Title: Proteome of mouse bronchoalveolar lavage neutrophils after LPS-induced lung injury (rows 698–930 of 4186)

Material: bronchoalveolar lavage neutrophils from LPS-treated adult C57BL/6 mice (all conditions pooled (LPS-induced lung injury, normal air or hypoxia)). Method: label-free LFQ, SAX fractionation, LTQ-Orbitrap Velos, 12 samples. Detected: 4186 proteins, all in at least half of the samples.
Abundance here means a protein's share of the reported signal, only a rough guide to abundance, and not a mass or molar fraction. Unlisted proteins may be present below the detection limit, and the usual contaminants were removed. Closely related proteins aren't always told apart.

Arrb1 (Beta-arrestin-1): 0.013%; Glyr1 (Cytokine-like nuclear factor N-PAC): 0.013%; Smc4 (Structural maintenance of chromosomes protein 4): 0.013%; Osbp (Oxysterol-binding protein 1): 0.013%; Rab8b (Ras-related protein Rab-8B): 0.013%; Nsf (Vesicle-fusing ATPase): 0.013%; Psmb6 (Proteasome subunit beta type-6): 0.013%; Pacsin2 (Protein kinase C and casein kinase substrate in neurons protein 2): 0.013%; Ly6c2 (Lymphocyte antigen 6C2): 0.013%; Gpx4 (Phospholipid hydroperoxide glutathione peroxidase GPX4): 0.013%; Tmed10 (Transmembrane emp24 domain-containing protein 10): 0.013%; Ddx1 (ATP-dependent RNA helicase DDX1): 0.013%; Elavl1 (ELAV-like protein 1): 0.013%; Serpina1c/Serpina1a (Alpha-1-antitrypsin 1-3): 0.013%; Rigi (Antiviral innate immune response receptor RIG-I): 0.013%; Cad (Multifunctional protein CAD): 0.013%.
Ampd3 (AMP deaminase 3): 0.013%; Psma4 (Proteasome subunit alpha type-4): 0.013%; Casp3 (Caspase-3): 0.013%; Sugt1 (Protein SGT1 homolog): 0.013%; Eif3l (Eukaryotic translation initiation factor 3 subunit L): 0.013%; Trim28 (Transcription intermediary factor 1-beta): 0.013%; Magoh/Magohb (Protein mago nashi homolog): 0.013%; Slc16a3 (Monocarboxylate transporter 4): 0.013%; Hdgf (Hepatoma-derived growth factor): 0.013%; Snrpa1 (U2 small nuclear ribonucleoprotein A'): 0.013%; Dazap1 (DAZ-associated protein 1): 0.013%; Tpm4 (Tropomyosin alpha-4 chain): 0.013%; Txnl1 (Thioredoxin-like protein 1): 0.013%; Txnrd1 (Thioredoxin reductase 1, cytoplasmic): 0.013%; Etfb (Electron transfer flavoprotein subunit beta): 0.013%; Hmgn2 (Non-histone chromosomal protein HMG-17): 0.013%.
Hnrnpll (Heterogeneous nuclear ribonucleoprotein L-like): 0.013%; Actl6a (Actin-like protein 6A): 0.013%; Eif3e (Eukaryotic translation initiation factor 3 subunit E): 0.013%; Add1 (Alpha-adducin): 0.013%; Dctn2 (Dynactin subunit 2): 0.012%; Uap1l1 (UDP-N-acetylhexosamine pyrophosphorylase-like protein 1): 0.012%; Luc7l2 (Putative RNA-binding protein Luc7-like 2): 0.012%; Sh3bp1 (SH3 domain-binding protein 1): 0.012%; Rab8a (Ras-related protein Rab-8A): 0.012%; Gfpt1 (Glutamine--fructose-6-phosphate aminotransferase [isomerizing] 1): 0.012%; Fis1 (Mitochondrial fission 1 protein): 0.012%; Lamp1 (Lysosome-associated membrane glycoprotein 1): 0.012%; Septin5 (Septin-5): 0.012%; Vrk1 (Serine/threonine-protein kinase VRK1): 0.012%; Tmsb4x (Thymosin beta-4): 0.012%; Ptbp3 (Polypyrimidine tract-binding protein 3): 0.012%.
Cops4 (COP9 signalosome complex subunit 4): 0.012%; Ggh (Gamma-glutamyl hydrolase): 0.012%; Grk2 (Beta-adrenergic receptor kinase 1): 0.012%; Dock5 (Dedicator of cytokinesis protein 5): 0.012%; Rps9 (Small ribosomal subunit protein uS4): 0.012%; Glrx3 (Glutaredoxin-3): 0.012%; Prg2 (Bone marrow proteoglycan): 0.012%, seen in 11 of 12; Rps13 (Small ribosomal subunit protein uS15): 0.012%; Plaa (Phospholipase A-2-activating protein): 0.012%; Atp6v1c1 (V-type proton ATPase subunit C 1): 0.012%; Sh3bgrl3 (SH3 domain-binding glutamic acid-rich-like protein 3): 0.012%; Hip1r (Huntingtin-interacting protein 1-related protein): 0.012%; Tes (Testin): 0.012%; Usp14 (Ubiquitin carboxyl-terminal hydrolase 14): 0.012%; Prkag1 (5'-AMP-activated protein kinase subunit gamma-1): 0.012%; Ybx1 (Y-box-binding protein 1): 0.012%.
Npm1 (Nucleophosmin): 0.012%; Rpl27 (Large ribosomal subunit protein eL27): 0.012%; Csnk2b (Casein kinase II subunit beta): 0.012%; Ykt6 (Synaptobrevin homolog YKT6): 0.012%; Qars1 (Glutamine--tRNA ligase): 0.012%; Hadha (Trifunctional enzyme subunit alpha, mitochondrial): 0.012%; Eif3b (Eukaryotic translation initiation factor 3 subunit B): 0.012%; Icam1 (Intercellular adhesion molecule 1): 0.012%; Cul3 (Cullin-3): 0.012%; Atp6v1d (V-type proton ATPase subunit D): 0.012%; Hars1 (Histidine--tRNA ligase, cytoplasmic): 0.012%; Snx2 (Sorting nexin-2): 0.012%; Gstp1 (Glutathione S-transferase P 1): 0.012%; Mcm3 (DNA replication licensing factor MCM3): 0.012%; Rpl8 (Large ribosomal subunit protein uL2): 0.012%; Pdcd10 (Programmed cell death protein 10): 0.012%.
Galns (N-acetylgalactosamine-6-sulfatase): 0.012%; Supt5h (Transcription elongation factor SPT5): 0.012%; Rab31 (Ras-related protein Rab-31): 0.012%; Aprt (Adenine phosphoribosyltransferase): 0.012%; Prkaa1 (5'-AMP-activated protein kinase catalytic subunit alpha-1): 0.011%; Vps26b (Vacuolar protein sorting-associated protein 26B): 0.011%; Rpl18 (Large ribosomal subunit protein eL18): 0.011%; Atg3 (Ubiquitin-like-conjugating enzyme ATG3): 0.011%; Psmb7 (Proteasome subunit beta type-7): 0.011%; Mcm6 (DNA replication licensing factor MCM6): 0.011%; Srrt (Serrate RNA effector molecule homolog): 0.011%; Mcm4 (DNA replication licensing factor MCM4): 0.011%; Rap2c/Rap2a (Ras-related protein Rap-2c): 0.011%; Ube2v1/Ube2v2 (Ubiquitin-conjugating enzyme E2 variant 1): 0.011%; St13 (Hsc70-interacting protein): 0.011%; Atp6v1h (V-type proton ATPase subunit H): 0.011%.
Capns1 (Calpain small subunit 1): 0.011%; Prdx2 (Peroxiredoxin-2): 0.011%; Eif2s2 (Eukaryotic translation initiation factor 2 subunit 2): 0.011%; Rprd1b (Regulation of nuclear pre-mRNA domain-containing protein 1B): 0.011%; Scp2 (Sterol carrier protein 2): 0.011%; Psmd4 (26S proteasome non-ATPase regulatory subunit 4): 0.011%; Wasf2 (Actin-binding protein WASF2): 0.011%; FAM120A (Constitutive coactivator of PPAR-gamma-like protein 1): 0.011%; Rps16 (Small ribosomal subunit protein uS9): 0.011%; Ddb1 (DNA damage-binding protein 1): 0.011%; Eif6 (Eukaryotic translation initiation factor 6): 0.011%; Thrap3 (Thyroid hormone receptor-associated protein 3): 0.011%; Bub3 (Mitotic checkpoint protein BUB3): 0.011%; Nap1l1 (Nucleosome assembly protein 1-like 1): 0.011%; Mob1a/Mob1b (MOB kinase activator 1A): 0.011%; Uba2 (SUMO-activating enzyme subunit 2): 0.011%.
S100a11 (Protein S100-A11): 0.011%; Cab39 (Calcium-binding protein 39): 0.011%; Mapk13 (Mitogen-activated protein kinase 13): 0.011%; Myo9b (Unconventional myosin-IXb): 0.011%; Flnb (Filamin-B): 0.011%; Lims1 (LIM and senescent cell antigen-like-containing domain protein 1): 0.011%; Snrpa (U1 small nuclear ribonucleoprotein A): 0.011%; Psmb2 (Proteasome subunit beta type-2): 0.011%; Adh5 (Alcohol dehydrogenase class-3): 0.011%; Baz1b (Tyrosine-protein kinase BAZ1B): 0.011%; Csk (Tyrosine-protein kinase CSK): 0.011%; Ssr4 (Translocon-associated protein subunit delta): 0.011%; Sf3a1 (Splicing factor 3A subunit 1): 0.011%; Nqo2 (Ribosyldihydronicotinamide dehydrogenase [quinone]): 0.011%; Uchl3/Uchl4 (Ubiquitin carboxyl-terminal hydrolase isozyme L3): 0.011%; Tnfaip8 (Tumor necrosis factor alpha-induced protein 8): 0.011%.
Lars1 (Leucine--tRNA ligase, cytoplasmic): 0.011%; Arl8a (ADP-ribosylation factor-like protein 8A): 0.011%; Copg1 (Coatomer subunit gamma-1): 0.011%; Fdps (Farnesyl pyrophosphate synthase): 0.011%; Mcm7 (DNA replication licensing factor MCM7): 0.011%; Calm1 (Calmodulin): 0.011%; Lrrk2 (Leucine-rich repeat serine/threonine-protein kinase 2): 0.011%; Shmt1 (Serine hydroxymethyltransferase, cytosolic): 0.011%; Stim1 (Stromal interaction molecule 1): 0.011%; Rbm25 (RNA-binding protein 25): 0.011%; Stx11 (Syntaxin-11): 0.011%; Cox4i1 (Cytochrome c oxidase subunit 4 isoform 1, mitochondrial): 0.011%; Nup93 (Nuclear pore complex protein Nup93): 0.011%; Ptk2b (Protein-tyrosine kinase 2-beta): 0.011%; Aldh3a2 (Aldehyde dehydrogenase family 3 member A2): 0.011%; Dok3 (Docking protein 3): 0.011%.
Akr1a1 (Aldo-keto reductase family 1 member A1): 0.011%; Nrdc (Nardilysin): 0.011%; Clint1 (Clathrin interactor 1): 0.011%; Basp1 (Brain acid soluble protein 1): 0.011%; Slk (STE20-like serine/threonine-protein kinase): 0.01%; Sars1 (Serine--tRNA ligase, cytoplasmic): 0.01%; Nlrp3 (NACHT, LRR and PYD domains-containing protein 3): 0.01%; Ap2m1 (AP-2 complex subunit mu): 0.01%; Mta2 (Metastasis-associated protein MTA2): 0.01%; Ppp1r7 (Protein phosphatase 1 regulatory subunit 7): 0.01%; Smc2 (Structural maintenance of chromosomes protein 2): 0.01%; Mcm5 (DNA replication licensing factor MCM5): 0.01%; Ddost (Dolichyl-diphosphooligosaccharide--protein glycosyltransferase 48 kDa subunit): 0.01%; Srsf7 (Serine/arginine-rich splicing factor 7): 0.01%; Psmd5 (26S proteasome non-ATPase regulatory subunit 5): 0.01%; Pirb (Paired immunoglobulin-like receptor B): 0.01%.
Rpl17 (Large ribosomal subunit protein uL22): 0.01%; Atp5f1c (ATP synthase F(1) complex subunit gamma, mitochondrial): 0.01%; Card9 (Caspase recruitment domain-containing protein 9): 0.01%; Hsd17b10 (3-hydroxyacyl-CoA dehydrogenase type-2): 0.01%; Scamp2 (Secretory carrier-associated membrane protein 2): 0.01%; Idh2 (Isocitrate dehydrogenase [NADP], mitochondrial): 0.01%; Eif3d (Eukaryotic translation initiation factor 3 subunit D): 0.01%; Stxbp5 (Syntaxin-binding protein 5): 0.01%; Hint1 (Adenosine 5'-monophosphoramidase HINT1): 0.01%; Serpinb6 (Serpin B6): 0.01%; Map2k4 (Dual specificity mitogen-activated protein kinase kinase 4): 0.01%; Rdx (Radixin): 0.01%; Nt5c (5'(3')-deoxyribonucleotidase, cytosolic type): 0.01%; Ahsa1 (Activator of 90 kDa heat shock protein ATPase homolog 1): 0.01%; Acot7 (Cytosolic acyl coenzyme A thioester hydrolase): 0.01%; Dhfr (Dihydrofolate reductase): 0.01%.
Eef1b (Elongation factor 1-beta): 0.01%; Sae1 (SUMO-activating enzyme subunit 1): 0.01%; Coro1b (Coronin-1B): 0.01%; Nup205 (MKIAA0225 protein): 0.01%; Sf3b2 (Splicing factor 3B subunit 2): 0.01%; Prmt1 (Protein arginine N-methyltransferase 1): 0.01%; Fpr2 (Formyl peptide receptor 2): 0.01%; Emb (Embigin): 0.01%; Sod1 (Superoxide dismutase [Cu-Zn]): 0.01%; Adsl (Adenylosuccinate lyase): 0.01%; Unc13d (Protein unc-13 homolog D): 0.01%; Rpl30 (Large ribosomal subunit protein eL30): 0.01%; Pstpip1 (Proline-serine-threonine phosphatase-interacting protein 1): 0.01%; Bcap31 (B-cell receptor-associated protein 31): 0.0099%; Hnrnpa0 (Heterogeneous nuclear ribonucleoprotein A0): 0.0099%; Slc25a12 (Electrogenic aspartate/glutamate antiporter SLC25A12, mitochondrial): 0.0099%.
Ppp2r2a (Serine/threonine-protein phosphatase 2A 55 kDa regulatory subunit B alpha isoform): 0.0099%; Alyref/Alyref2 (THO complex subunit 4): 0.0099%; Ermp1 (Endoplasmic reticulum metallopeptidase 1): 0.0099%; Mgam (Sucrase-isomaltase, intestinal): 0.0099%; Strap (Serine-threonine kinase receptor-associated protein): 0.0099%; Slc28a2 (Sodium/nucleoside cotransporter 2): 0.0099%; Copz1 (Coatomer subunit zeta-1): 0.0099%; Mcm2 (DNA replication licensing factor MCM2): 0.0098%; Rpl9 (Large ribosomal subunit protein uL6): 0.0098%; Inpp1 (Inositol polyphosphate 1-phosphatase): 0.0098%; Prpf19 (Pre-mRNA-processing factor 19): 0.0098%; Atp11b (Phospholipid-transporting ATPase IF): 0.0098%; Rps18 (Small ribosomal subunit protein uS13): 0.0097%; Nmt1 (Glycylpeptide N-tetradecanoyltransferase 1): 0.0097%; Def6 (Differentially expressed in FDCP 6): 0.0097%; Mapk1 (Mitogen-activated protein kinase 1): 0.0097%.
Cbx5 (Chromobox protein homolog 5): 0.0097%; Abr (Active breakpoint cluster region-related protein): 0.0097%; Ifi204: 0.0097%; Adgre5 (Adhesion G protein-coupled receptor E5): 0.0097%; Nop56 (Nucleolar protein 56): 0.0097%; Dgat1 (Diacylglycerol O-acyltransferase 1): 0.0097%; Fkbp5 (Peptidyl-prolyl cis-trans isomerase FKBP5): 0.0097%; Sh3kbp1 (SH3 domain-containing kinase-binding protein 1): 0.0096%; Nt5c2 (Cytosolic purine 5'-nucleotidase): 0.0096%; Tapbp (Tapasin): 0.0096%; Ms4a3 (Membrane-spanning 4-domains subfamily A member 3): 0.0096%; Pmm2 (Phosphomannomutase 2): 0.0096%; Ptpn11 (Tyrosine-protein phosphatase non-receptor type 11): 0.0096%; Lamp2 (Lysosome-associated membrane glycoprotein 2): 0.0096%; Nucb1 (Nucleobindin-1): 0.0096%; Dnajc8 (DnaJ homolog subfamily C member 8): 0.0095%.
Rps25 (Small ribosomal subunit protein eS25): 0.0095%; Fh (Fumarate hydratase, mitochondrial): 0.0095%; Odr4 (Protein odr-4 homolog): 0.0095%, seen in 11 of 12; Gna13 (Guanine nucleotide-binding protein subunit alpha-13): 0.0095%; Mapre1 (Microtubule-associated protein RP/EB family member 1): 0.0095%; Sf1 (Splicing factor 1): 0.0095%; Septin11 (Septin-11): 0.0095%; Upf1 (Regulator of nonsense transcripts 1): 0.0094%; Iars1 (Isoleucine--tRNA ligase, cytoplasmic): 0.0094%.